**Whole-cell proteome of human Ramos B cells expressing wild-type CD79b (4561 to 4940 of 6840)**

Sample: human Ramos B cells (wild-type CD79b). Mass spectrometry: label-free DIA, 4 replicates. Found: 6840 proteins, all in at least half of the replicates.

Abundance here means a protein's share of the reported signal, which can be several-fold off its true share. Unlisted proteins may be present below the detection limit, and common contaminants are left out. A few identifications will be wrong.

gene name	protein name	amount (ppm)	found in
GTSE1	G2 and S phase-expressed protein 1	12	4/4
CHAMP1	Chromosome alignment-maintaining phosphoprotein 1	12	4/4
ADO	2-aminoethanethiol dioxygenase	12	4/4
SH2B2	SH2B adapter protein 2	12	4/4
SAP30	Histone deacetylase complex subunit SAP30	12	4/4
TOLLIP	Toll-interacting protein	12	4/4
HEXIM2	Protein HEXIM2	12	4/4
PARS2	Probable proline--tRNA ligase, mitochondrial	12	4/4
ARMC8	Armadillo repeat-containing protein 8	12	4/4
HSH2D	Hematopoietic SH2 domain-containing protein	12	4/4
TUBGCP5	Gamma-tubulin complex component 5	12	4/4
ATE1	Arginyl-tRNA--protein transferase 1	12	4/4
YIPF5	Protein YIPF5	12	4/4
MIEF1	Mitochondrial dynamics protein MIEF1	12	4/4
SLC12A6	Solute carrier family 12 member 6	12	4/4
FYN	Tyrosine-protein kinase Fyn	12	4/4
ELP6	Elongator complex protein 6	12	4/4
CCNK	Cyclin-K	12	4/4
DOHH	Deoxyhypusine hydroxylase	12	4/4
IFT27	Intraflagellar transport protein 27 homolog	12	4/4
COQ3	Ubiquinone biosynthesis O-methyltransferase, mitochondrial	12	4/4
DUSP22	Dual specificity protein phosphatase 22	12	4/4
AP4E1	AP-4 complex subunit epsilon-1	12	4/4
PPAN	Suppressor of SWI4 1 homolog	12	4/4
RTEL1	Regulator of telomere elongation helicase 1	12	4/4
MARK3	MAP/microtubule affinity-regulating kinase 3	12	4/4
TRAPPC5	Trafficking protein particle complex subunit 5	12	4/4
TIMM29	Mitochondrial import inner membrane translocase subunit Tim29	12	4/4
TRIM38	E3 ubiquitin-protein ligase TRIM38	12	4/4
SUN2	Sad1 and UNC84 domain containing 2	12	4/4
ZGPAT	Zinc finger CCCH-type with G patch domain-containing protein	12	4/4
DDX56	Probable ATP-dependent RNA helicase DDX56	12	4/4
ATP6V0D1	V-type proton ATPase subunit d 1	12	4/4
MVP	Major vault protein	12	4/4
GSN	Gelsolin	12	4/4
EYA3	Protein phosphatase EYA3	12	4/4
LIPT1	Lipoyl amidotransferase LIPT1, mitochondrial	12	4/4
UBTD2	Ubiquitin domain-containing protein 2	12	4/4
IMP4	U3 small nucleolar ribonucleoprotein protein IMP4	12	4/4
SCAMP4	Secretory carrier-associated membrane protein 4	12	4/4
DOK1	Docking protein 1	12	4/4
WDR13	WD repeat-containing protein 13	12	4/4
CD79B	B-cell antigen receptor complex-associated protein beta chain	12	4/4
RSBN1	Lysine-specific demethylase 9	12	4/4
MORF4L2	Mortality factor 4-like protein 2	12	4/4
NAA35	N-alpha-acetyltransferase 35, NatC auxiliary subunit	12	4/4
GZF1	GDNF-inducible zinc finger protein 1	12	4/4
VSIR	V-type immunoglobulin domain-containing suppressor of T-cell activation	12	4/4
POLR1F	DNA-directed RNA polymerase I subunit RPA43	12	4/4
SNAPIN	SNARE-associated protein Snapin	12	4/4
PSMA8	Proteasome subunit alpha-type 8	12	4/4
OSTC	Oligosaccharyltransferase complex subunit OSTC	12	4/4
STRN4	Striatin-4	12	4/4
ATP6V0A2	V-type proton ATPase 116 kDa subunit a 2	12	4/4
ANKRD54	Ankyrin repeat domain-containing protein 54	12	4/4
NFYB	Nuclear transcription factor Y subunit beta	12	4/4
RAB2B	Ras-related protein Rab-2B	12	4/4
TIMM17B	Mitochondrial import inner membrane translocase subunit Tim17-B	12	4/4
HLA-DQA1	HLA class II histocompatibility antigen, DQ alpha 1 chain	12	4/4
OXNAD1	Oxidoreductase NAD-binding domain-containing protein 1	12	3/4
FBXW11	F-box/WD repeat-containing protein 11	12	4/4
CPEB4	Cytoplasmic polyadenylation element-binding protein 4	12	4/4
PRR11	Proline-rich protein 11	12	4/4
LZTS2	Leucine zipper putative tumor suppressor 2	12	4/4
DAD1	Dolichyl-diphosphooligosaccharide--protein glycosyltransferase subunit DAD1	12	4/4
CNTRL	Centriolin	12	4/4
PHKG2	Phosphorylase b kinase gamma catalytic chain, liver/testis isoform	12	4/4
POLR2D	DNA-directed RNA polymerase II subunit RPB4	12	4/4
BST2	Bone marrow stromal antigen 2	12	4/4
DHX8	ATP-dependent RNA helicase DHX8	12	4/4
DVL2	Segment polarity protein dishevelled homolog DVL-2	12	4/4
PCYOX1	Prenylcysteine oxidase 1	12	4/4
RBFA	Putative ribosome-binding factor A, mitochondrial	12	4/4
GOLM2	Protein GOLM2	12	4/4
OBI1	ORC ubiquitin ligase 1	12	4/4
WDR6	tRNA (34-2'-O)-methyltransferase regulator WDR6	12	4/4
MRPL17	Large ribosomal subunit protein bL17m	12	4/4
C4orf54	Uncharacterized protein C4orf54	12	4/4
MAP3K4	Mitogen-activated protein kinase kinase kinase 4	12	4/4
AP1S2	AP complex subunit sigma	12	4/4
NOP9	Nucleolar protein 9	12	4/4
WRN	Bifunctional 3'-5' exonuclease/ATP-dependent helicase WRN	12	4/4
SPC25	Kinetochore protein Spc25	12	4/4
HMGCR	3-hydroxy-3-methylglutaryl-coenzyme A reductase	12	4/4
MRPS21	Small ribosomal subunit protein bS21m	12	4/4
ESF1	ESF1 homolog	12	4/4
ZNF148	Zinc finger protein 148	12	4/4
PTEN	Phosphatase and tensin homolog	11	4/4
USP30	Ubiquitin carboxyl-terminal hydrolase 30	11	4/4
HPS6	BLOC-2 complex member HPS6	11	4/4
STRN3	Striatin-3	11	4/4
OSBPL7	Oxysterol-binding protein-related protein 7	11	4/4
PACC1	Proton-activated chloride channel	11	4/4
MTERF4	Transcription termination factor 4, mitochondrial	11	4/4
ITFG1	T-cell immunomodulatory protein	11	4/4
HELQ	Helicase POLQ-like	11	4/4
NDUFA4	Cytochrome c oxidase subunit NDUFA4	11	4/4
HARS2	Histidine--tRNA ligase, mitochondrial	11	4/4
MTFR2	Mitochondrial fission regulator 2	11	4/4
TPRKB	EKC/KEOPS complex subunit TPRKB	11	4/4
UBAC1	Ubiquitin-associated domain-containing protein 1	11	4/4
POLR3G	DNA-directed RNA polymerase III subunit RPC7	11	4/4
CDC27	Cell division cycle 27	11	4/4
SYCE1	Synaptonemal complex central element protein 1	11	4/4
HPS1	BLOC-3 complex member HPS1	11	4/4
ESPL1	Separin	11	4/4
UTP14A	U3 small nucleolar RNA-associated protein 14 homolog A	11	4/4
SRPK2	SRSF protein kinase 2	11	4/4
RIPK1	Receptor-interacting serine/threonine-protein kinase 1	11	4/4
NSMCE2	E3 SUMO-protein ligase NSE2	11	4/4
DENND4C	DENN domain-containing protein 4C	11	4/4
BRAF	non-specific serine/threonine protein kinase	11	4/4
HSPE1-MOB4	10 kDa heat shock protein, mitochondrial	11	4/4
ERICH1	Glutamate-rich protein 1	11	4/4
MIEN1	Migration and invasion enhancer 1	11	4/4
MAP3K1	Mitogen-activated protein kinase kinase kinase 1	11	4/4
NIPBL	Nipped-B-like protein	11	4/4
VIRMA	Protein virilizer homolog	11	4/4
UBR1	E3 ubiquitin-protein ligase UBR1	11	4/4
CDC40	Pre-mRNA-processing factor 17	11	4/4
PPP2R2D	Serine/threonine-protein phosphatase 2A 55 kDa regulatory subunit B delta isoform	11	4/4
CRIPT	Cysteine-rich PDZ-binding protein	11	4/4
NOL12	Nucleolar protein 12	11	4/4
C8orf82	UPF0598 protein C8orf82	11	4/4
ZNF512	Zinc finger protein 512	11	4/4
UFM1	Ubiquitin-fold modifier 1	11	4/4
STARD4	StAR-related lipid transfer protein 4	11	4/4
KEAP1	Kelch-like ECH-associated protein 1	11	4/4
TRMT13	tRNA:m(4)X modification enzyme TRM13 homolog	11	4/4
OXLD1	Oxidoreductase-like domain-containing protein 1	11	4/4
CHCHD7	Coiled-coil-helix-coiled-coil-helix domain-containing protein 7	11	4/4
QRSL1	Glutamyl-tRNA(Gln) amidotransferase subunit A, mitochondrial	11	4/4
SRXN1	Sulfiredoxin-1	11	4/4
ZC3H10	Zinc finger CCCH domain-containing protein 10	11	4/4
VPS13A	Intermembrane lipid transfer protein VPS13A	11	4/4
FBXO30	F-box only protein 30	11	4/4
CLDND1	Claudin domain-containing protein 1	11	4/4
BCL9L	B-cell CLL/lymphoma 9-like protein	11	3/4
ATRIP	ATR-interacting protein	11	4/4
ARHGAP18	Rho GTPase-activating protein 18	11	4/4
XPNPEP3	Xaa-Pro aminopeptidase 3	11	4/4
FIS1	Mitochondrial fission 1 protein	11	4/4
TAF9	Transcription initiation factor TFIID subunit 9	11	4/4
CUL7	Cullin-7	11	4/4
SBF1	Myotubularin-related protein 5	11	4/4
UBQLN4	Ubiquilin-4	11	4/4
GEMIN7	Gem-associated protein 7	11	4/4
PDLIM3	PDZ and LIM domain protein 3	11	4/4
USP3	Ubiquitin carboxyl-terminal hydrolase 3	11	4/4
GUSB	Beta-glucuronidase	11	4/4
PTPRA	Receptor-type tyrosine-protein phosphatase alpha	11	4/4
RDX	Radixin	11	4/4
LETMD1	LETM1 domain-containing protein 1	11	4/4
MRPL23	Large ribosomal subunit protein uL23m	11	4/4
DCAF6	DDB1- and CUL4-associated factor 6	11	4/4
PEDS1	Plasmanylethanolamine desaturase 1	11	4/4
DMXL1	DmX-like protein 1	11	4/4
PFKFB2	6-phosphofructo-2-kinase/fructose-2,6-bisphosphatase 2	11	4/4
GPCPD1	Glycerophosphocholine phosphodiesterase GPCPD1	11	4/4
TRPV2	Transient receptor potential cation channel subfamily V member 2	11	4/4
F11R	Junctional adhesion molecule A	11	4/4
RPS19BP1	Active regulator of SIRT1	11	4/4
B4GALT7	Beta-1,4-galactosyltransferase 7	11	4/4
ERCC8	DNA excision repair protein ERCC-8	11	4/4
RAB5B	Ras-related protein Rab-5B	11	4/4
COMMD8	COMM domain-containing protein 8	11	4/4
GPN1	GPN-loop GTPase 1	11	4/4
ISCA2	Iron-sulfur cluster assembly 2 homolog, mitochondrial	11	4/4
CLCN7	H(+)/Cl(-) exchange transporter 7	11	4/4
C6orf136	Uncharacterized protein C6orf136	11	4/4
TNK2	Activated CDC42 kinase 1	11	4/4
WDR76	WD repeat-containing protein 76	11	4/4
PEX5	Peroxisomal targeting signal 1 receptor	11	4/4
GTF2H3	General transcription factor IIH subunit 3	11	4/4
TSEN54	tRNA-splicing endonuclease subunit Sen54	11	4/4
POMK	Protein O-mannose kinase	11	4/4
ATP11B	Phospholipid-transporting ATPase IF	11	4/4
E9PRC5	Uncharacterized protein	11	4/4
ORC2	Origin recognition complex subunit 2	11	4/4
POLB	DNA polymerase beta	11	4/4
MKLN1	Muskelin	11	4/4
MTMR9	Myotubularin-related protein 9	11	4/4
APOBEC3F	DNA dC->dU-editing enzyme APOBEC-3F	11	4/4
CENPE	Centromere-associated protein E	11	4/4
BPHL	Serine hydrolase BPHL	11	4/4
CHAC2	Glutathione-specific gamma-glutamylcyclotransferase 2	11	4/4
NSMCE1	Non-structural maintenance of chromosomes element 1 homolog	11	4/4
CHD1L	Chromodomain-helicase-DNA-binding protein 1-like	11	4/4
CCDC106	Coiled-coil domain-containing protein 106	11	4/4
HMGN4	High mobility group nucleosome-binding domain-containing protein 4	11	4/4
SNX8	Sorting nexin-8	11	4/4
ALAD	Delta-aminolevulinic acid dehydratase	11	4/4
GTPBP2	GTP-binding protein 2	11	3/4
IFIT3	Interferon-induced protein with tetratricopeptide repeats 3	11	4/4
PPP4R1	Serine/threonine-protein phosphatase 4 regulatory subunit 1	11	4/4
NUP160	Nuclear pore complex protein Nup160	11	4/4
AAGAB	Alpha- and gamma-adaptin-binding protein p34	11	4/4
ZNF768	Zinc finger protein 768	11	4/4
DMAC2L	ATP synthase subunit s, mitochondrial	11	4/4
INTS5	Integrator complex subunit 5	11	4/4
UPF3A	Regulator of nonsense transcripts 3A	11	4/4
MND1	Meiotic nuclear division protein 1 homolog	11	4/4
RAI14	Ankycorbin	11	4/4
ODF2	Outer dense fiber protein 2	11	4/4
AEBP2	Zinc finger protein AEBP2	10	4/4
ATP5MF	ATP synthase F(0) complex subunit f, mitochondrial	10	4/4
RBM15	RNA-binding protein 15	10	4/4
BNIP3	BCL2/adenovirus E1B 19 kDa protein-interacting protein 3	10	4/4
FAIM	Fas apoptotic inhibitory molecule 1	10	4/4
HELZ	Probable helicase with zinc finger domain	10	4/4
TUBGCP6	Gamma-tubulin complex component 6	10	4/4
GNA11	Guanine nucleotide-binding protein subunit alpha-11	10	4/4
NADK	NAD kinase	10	4/4
GALNS	N-acetylgalactosamine-6-sulfatase	10	4/4
DUS2	tRNA-dihydrouridine(20) synthase [NAD(P)+]-like	10	4/4
NACC1	Nucleus accumbens-associated protein 1	10	4/4
KLHL7	Kelch-like protein 7	10	4/4
SCML2	Sex comb on midleg-like protein 2	10	4/4
ZNFX1	NFX1-type zinc finger-containing protein 1	10	4/4
MICU1	Calcium uptake protein 1, mitochondrial	10	4/4
LMNB2	Lamin-B2	10	4/4
CNOT7	CCR4-NOT transcription complex subunit 7	10	4/4
DPYD	Dihydropyrimidine dehydrogenase [NADP(+)]	10	4/4
ZNF330	Zinc finger protein 330	10	4/4
CORO2B	Coronin-2B	10	4/4
OXSM	3-oxoacyl-[acyl-carrier-protein] synthase, mitochondrial	10	4/4
MAPK8	Mitogen-activated protein kinase 8	10	4/4
TMEM102	Transmembrane protein 102	10	4/4
USP25	Ubiquitin carboxyl-terminal hydrolase 25	10	4/4
RBBP5	Retinoblastoma-binding protein 5	10	4/4
FNTB	Protein farnesyltransferase subunit beta	10	4/4
HAVCR2	Hepatitis A virus cellular receptor 2	10	4/4
P3H1	Prolyl 3-hydroxylase 1	10	4/4
TRIM41	E3 ubiquitin-protein ligase TRIM41	10	4/4
EMB	Embigin	10	4/4
CRNKL1	Crooked neck-like protein 1	10	4/4
CENPF	Centromere protein F	10	4/4
ANXA6	Annexin A6	10	4/4
SETD7	Histone-lysine N-methyltransferase SETD7	10	4/4
KMT2C	Histone-lysine N-methyltransferase 2C	10	4/4
CCDC61	Centrosomal protein CCDC61	10	4/4
RAB24	Ras-related protein Rab-24	10	4/4
ZYG11B	Protein zyg-11 homolog B	10	4/4
GABARAPL1	Gamma-aminobutyric acid receptor-associated protein-like 1	10	4/4
ABHD16A	Phosphatidylserine lipase ABHD16A	10	4/4
CDKN2A	Tumor suppressor ARF	10	4/4
CHKA	Choline kinase alpha	10	4/4
SIAE	Sialate O-acetylesterase	10	4/4
TONSL	Tonsoku-like protein	10	4/4
OXR1	Oxidation resistance protein 1	10	4/4
ZNF384	Zinc finger protein 384	10	4/4
AGPAT3	1-acyl-sn-glycerol-3-phosphate acyltransferase gamma	10	4/4
TAF5	Transcription initiation factor TFIID subunit 5	10	4/4
RIMKLB	Beta-citrylglutamate synthase B	10	4/4
CCDC186	Coiled-coil domain-containing protein 186	10	4/4
MTUS2	Microtubule-associated tumor suppressor candidate 2	10	4/4
TXNDC15	Thioredoxin domain-containing protein 15	10	4/4
MORC3	MORC family CW-type zinc finger protein 3	10	4/4
ERCC4	DNA repair endonuclease XPF	10	4/4
JCHAIN	Immunoglobulin J chain	10	4/4
CACTIN	Splicing factor Cactin	10	4/4
MTRR	Methionine synthase reductase	10	4/4
SELENOI	Ethanolaminephosphotransferase 1	10	4/4
APAF1	Apoptotic protease-activating factor 1	9.9	4/4
TBCK	TBC domain-containing protein kinase-like protein	9.9	4/4
TIFA	TRAF-interacting protein with FHA domain-containing protein A	9.9	4/4
MED24	Mediator of RNA polymerase II transcription subunit 24	9.9	4/4
TMEM126B	Complex I assembly factor TMEM126B, mitochondrial	9.8	4/4
BICD1	Protein bicaudal D homolog 1	9.8	4/4
EIF2AK3	Eukaryotic translation initiation factor 2-alpha kinase 3	9.8	4/4
DIS3L2	DIS3-like exonuclease 2	9.8	4/4
PPP2R5E	Serine/threonine-protein phosphatase 2A 56 kDa regulatory subunit epsilon isoform	9.8	4/4
MCRIP2	MAPK regulated corepressor interacting protein 2	9.8	4/4
MAGED1	Melanoma-associated antigen D1	9.8	4/4
CHLSN	Protein cholesin	9.8	4/4
NUP37	Nucleoporin Nup37	9.8	4/4
SLC9A1	Sodium/hydrogen exchanger 1	9.8	4/4
GABPB1	GA-binding protein subunit beta-1	9.8	4/4
AMZ2	Archaemetzincin-2	9.8	4/4
CTSA	Lysosomal protective protein	9.8	4/4
NDUFAF5	Arginine-hydroxylase NDUFAF5, mitochondrial	9.8	4/4
GCFC2	Intron Large complex component GCFC2	9.8	4/4
VAMP4	Vesicle-associated membrane protein 4	9.7	4/4
FCF1	rRNA-processing protein FCF1 homolog	9.7	4/4
TAF8	Transcription initiation factor TFIID subunit 8	9.7	4/4
WTAP	Pre-mRNA-splicing regulator WTAP	9.7	4/4
ZNF654	Zinc finger protein 654	9.7	4/4
INO80E	INO80 complex subunit E	9.7	4/4
VKORC1L1	vitamin-K-epoxide reductase (warfarin-sensitive)	9.7	4/4
HSPA2	Heat shock-related 70 kDa protein 2	9.7	4/4
ZNF746	Zinc finger protein 746	9.7	4/4
PDK1	[Pyruvate dehydrogenase (acetyl-transferring)] kinase isozyme 1, mitochondrial	9.7	4/4
NUDT8	Mitochondrial coenzyme A diphosphatase NUDT8	9.7	4/4
TRAF5	TNF receptor-associated factor 5	9.7	4/4
TMEM263	Transmembrane protein 263	9.7	4/4
TRIP10	Cdc42-interacting protein 4	9.7	4/4
ATP6AP2	Renin receptor	9.7	4/4
SMG6	Telomerase-binding protein EST1A	9.6	4/4
FYCO1	FYVE and coiled-coil domain-containing protein 1	9.6	4/4
EEF1AKMT2	EEF1A lysine methyltransferase 2	9.6	4/4
NOL10	Nucleolar protein 10	9.6	4/4
UBIAD1	UbiA prenyltransferase domain-containing protein 1	9.6	4/4
MCM8	DNA helicase MCM8	9.6	4/4
NDUFB7	NADH dehydrogenase [ubiquinone] 1 beta subcomplex subunit 7	9.6	4/4
MINK1	Misshapen-like kinase 1	9.6	4/4
SP3	Transcription factor Sp3	9.6	4/4
ANGEL2	Protein angel homolog 2	9.6	4/4
ARHGAP5	Rho GTPase-activating protein 5	9.6	4/4
TREX1	Three-prime repair exonuclease 1	9.6	4/4
VHL	von Hippel-Lindau disease tumor suppressor	9.6	4/4
LDLR	Low-density lipoprotein receptor	9.6	4/4
MBOAT7	Membrane-bound acylglycerophosphatidylinositol O-acyltransferase MBOAT7	9.6	4/4
SNTB1	Beta-1-syntrophin	9.6	4/4
TMEM179B	Transmembrane protein 179B	9.5	4/4
CRCP	DNA-directed RNA polymerase III subunit RPC9	9.5	4/4
SORT1	Sortilin	9.5	4/4
DMD	Dystrophin	9.5	4/4
FHIP1B	FHF complex subunit HOOK-interacting protein 1B	9.5	4/4
TMTC3	Protein O-mannosyl-transferase TMTC3	9.5	2/4
NOC3L	Nucleolar complex protein 3 homolog	9.5	4/4
CBR4	3-oxoacyl-[acyl-carrier-protein] reductase	9.5	4/4
ARB2A	Cotranscriptional regulator ARB2A	9.5	4/4
ACTR8	Actin-related protein 8	9.5	4/4
GALM	Galactose mutarotase	9.5	4/4
SAP130	Sin3A associated protein 130	9.5	4/4
ARMC10	Armadillo repeat-containing protein 10	9.4	4/4
DPM3	Dolichol-phosphate mannosyltransferase subunit 3	9.4	4/4
NAXD	ATP-dependent (S)-NAD(P)H-hydrate dehydratase	9.4	4/4
CUSTOS	Protein CUSTOS	9.4	4/4
MKRN2	E3 ubiquitin-protein ligase makorin-2	9.4	4/4
PRELID3B	PRELI domain containing protein 3B	9.4	4/4
NOL6	Nucleolar protein 6	9.4	4/4
AIDA	Axin interactor, dorsalization-associated protein	9.4	4/4
NSL1	Kinetochore-associated protein NSL1 homolog	9.4	4/4
PDCD2L	Programmed cell death protein 2-like	9.4	4/4
ANKRD10	Ankyrin repeat domain-containing protein 10	9.4	4/4
FLVCR1	Choline/ethanolamine transporter FLVCR1	9.4	4/4
ALG13	N-acetylglucosaminyldiphosphodolichol N-acetylglucosaminyltransferase	9.4	4/4
SLAIN2	SLAIN motif-containing protein 2	9.4	4/4
ERO1B	ERO1-like protein beta	9.4	4/4
BUB1	Mitotic checkpoint serine/threonine-protein kinase BUB1	9.4	4/4
EYA4	Protein phosphatase EYA4	9.3	4/4
TRAFD1	TRAF-type zinc finger domain-containing protein 1	9.3	4/4
YBEY	Endoribonuclease YbeY	9.3	4/4
HAUS3	HAUS augmin-like complex subunit 3	9.3	4/4
RACGAP1	Rac GTPase-activating protein 1	9.3	4/4
SENP5	Sentrin-specific protease 5	9.3	4/4
ZDHHC17	Palmitoyltransferase ZDHHC17	9.3	4/4
FUNDC1	FUN14 domain-containing protein 1	9.3	3/4
SMIM12	Small integral membrane protein 12	9.3	4/4
PIKFYVE	1-phosphatidylinositol 3-phosphate 5-kinase	9.3	4/4
NOMO2	BOS complex subunit NOMO2	9.3	4/4
SLMAP	Sarcolemmal membrane-associated protein	9.3	4/4
SETD2	Histone-lysine N-methyltransferase SETD2	9.2	4/4
DESI1	Desumoylating isopeptidase 1	9.2	2/4
ECT2	Protein ECT2	9.2	4/4
NOTCH2	Neurogenic locus notch homolog protein 2	9.2	4/4
ATP7A	Copper-transporting ATPase 1	9.2	4/4
BLTP3A	Bridge-like lipid transfer protein family member 3A	9.2	4/4
TMEM9	Proton-transporting V-type ATPase complex assembly regulator TMEM9	9.2	4/4
DYM	Dymeclin	9.2	4/4
MDC1	Mediator of DNA damage checkpoint protein 1	9.2	4/4
ZNF296	Zinc finger protein 296	9.2	4/4
DYNC1LI2	Cytoplasmic dynein 1 light intermediate chain 2	9.2	4/4
ATG101	Autophagy-related protein 101	9.2	4/4
ARL14EP	ARL14 effector protein	9.2	4/4
TEFM	Transcription elongation factor, mitochondrial	9.2	4/4
TOE1	Target of EGR1 protein 1	9.2	4/4
SUZ12	Polycomb protein SUZ12	9.2	4/4
RB1CC1	RB1-inducible coiled-coil protein 1	9.1	4/4
ZNF652	Zinc finger protein 652	9.1	4/4
GPBP1L1	Vasculin-like protein 1	9.1	4/4
TIMM13	Mitochondrial import inner membrane translocase subunit Tim13	9.1	4/4
STRADA	STE20-related kinase adapter protein alpha	9.1	4/4
BRCA1	Breast cancer type 1 susceptibility protein	9.1	4/4
SETMAR	Histone-lysine N-methyltransferase SETMAR	9.1	4/4
KIF22	Kinesin-like protein KIF22	9.1	4/4
CRBN	Protein cereblon	9	4/4
TNFAIP2	Tumor necrosis factor alpha-induced protein 2	9	4/4
FBXO33	F-box only protein 33	9	4/4